## NCU00236 – Flavoprotein oxygenase in Neurospora crassa

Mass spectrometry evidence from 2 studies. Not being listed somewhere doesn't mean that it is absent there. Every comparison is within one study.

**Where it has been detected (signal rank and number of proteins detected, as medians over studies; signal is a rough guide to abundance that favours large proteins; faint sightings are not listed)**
* conidia  rank 1200 of 3600 (1 study)
* cultured cells  rank 1600 of 3600 (1 study)
* mycelium  rank 1700 of 3600 (1 study)